== Myxococcus xanthus Periplasmic heavy metal sensor (MXAN_5311) [Q1D1L1] ==

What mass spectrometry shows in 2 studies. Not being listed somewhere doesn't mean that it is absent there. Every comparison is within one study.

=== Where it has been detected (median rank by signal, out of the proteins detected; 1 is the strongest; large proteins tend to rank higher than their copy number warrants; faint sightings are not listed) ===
* cultured cells  no. 1300 of 4500 (2 studies, 1100 to 1500)

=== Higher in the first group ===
* ddiA deletion vs wild type, in exponentially growing suspension cultures of Myxococcus xanthus DK1622 in CTT medium: 1.6-fold (n=4)
* ddiA deletion vs wild type, both treated with mitomycin C for 5 h, in exponentially growing suspension cultures of Myxococcus xanthus DK1622 in CTT medium: 1.6-fold (n=4)